# SERPINF1 – Serpin family F member 1 in Macaca mulatta

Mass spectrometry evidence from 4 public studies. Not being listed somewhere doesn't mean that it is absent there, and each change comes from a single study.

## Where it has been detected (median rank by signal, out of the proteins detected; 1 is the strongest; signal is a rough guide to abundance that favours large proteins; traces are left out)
• seminal plasma	rank 66 of 1600 (1 study)
• cerebrospinal fluid	rank 73 of 750 (1 study)
• carotid artery	rank 450 of 4500 (1 study)
• aortic arch	rank 620 of 4800 (1 study)
• ovary	rank 660 of 4400 (1 study)
• femoral artery	rank 650 of 3500 (1 study)
• femoral vein	rank 630 of 3300 (1 study)
• uterus	rank 860 of 4800 (1 study)
• facial skin	rank 760 of 3400 (1 study)
• skin of back	rank 1100 of 5300 (1 study)
• thyroid gland	rank 1400 of 5000 (1 study)
• fallopian tube	rank 1700 of 6400 (1 study)
• kidney	rank 2000 of 5900 (1 study)
• lung	rank 2200 of 6200 (1 study)
• pituitary gland	rank 2500 of 7200 (1 study)
• adrenal gland	rank 2500 of 7100 (1 study)
• stomach	rank 2800 of 6600 (1 study)
• pancreas	rank 2600 of 5300 (1 study)
• ileocecum	rank 2600 of 5300 (1 study)
• cecum	rank 3100 of 6500 (1 study)
• duodenum	rank 3300 of 5900 (1 study)
• thymus	rank 3800 of 6800 (1 study)

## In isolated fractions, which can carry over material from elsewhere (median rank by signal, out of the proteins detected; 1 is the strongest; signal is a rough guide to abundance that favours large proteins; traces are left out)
• amniotic fluid, depleted of abundant proteins	rank 39 of 1300 (1 study)

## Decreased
• albumin-depleted amniotic fluid from pregnant rhesus macaques; gestation day 110 vs day 85: 1.5x (n=7)
• albumin-depleted amniotic fluid from pregnant rhesus macaques; gestation day 135 vs day 85: 1.5x (n=7)